## Felis catus EFTUD2, 116 kDa U5 small nuclear ribonucleoprotein component [A0ABI7WSW4]

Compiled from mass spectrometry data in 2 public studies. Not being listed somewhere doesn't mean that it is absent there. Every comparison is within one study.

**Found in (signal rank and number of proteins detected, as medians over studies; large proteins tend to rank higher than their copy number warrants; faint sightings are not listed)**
renal cortex — no. 390 of 2600 (1 study)
renal medulla — no. 460 of 2400 (1 study)
oocytes — no. 1200 of 3200 (1 study)